spt16 (FACT complex subunit spt16), Schizosaccharomyces pombe

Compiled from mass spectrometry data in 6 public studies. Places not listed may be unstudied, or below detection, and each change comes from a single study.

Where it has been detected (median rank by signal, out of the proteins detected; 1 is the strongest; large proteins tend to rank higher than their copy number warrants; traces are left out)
  cultured cells [#560 of 1800 (4 studies, 380 to 660)]

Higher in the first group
  fission yeast p41-nmt1:slp1 cells grown in EMM; thiamine (4 h, slp1 repression) vs 0 h: 1.6× (n=4)
  fission yeast p41-nmt1:slp1 cells grown in EMM; thiamine (6 h, slp1 repression) vs 0 h: 1.8× (n=4)
  culture medium of Schizosaccharomyces pombe cells grown in defined synthetic medium for 12 h; phosphate starvation for 12 h vs phosphate-replete medium: 2.8× (n=3)

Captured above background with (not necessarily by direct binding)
  anti-GFP pull-downs of MNase-solubilized chromatin from fission yeast cells; GFP-CENP-A (Cnp1) pull-down vs untagged control: 790× (n=4)
  anti-GFP pull-downs from fission yeast cells; Hap2-GFP pull-down vs untagged control: 17× (n=3)
  anti-HA pull-downs from fission yeast cells; Ino80-3HA pull-down vs untagged control: 6.9× (n=3)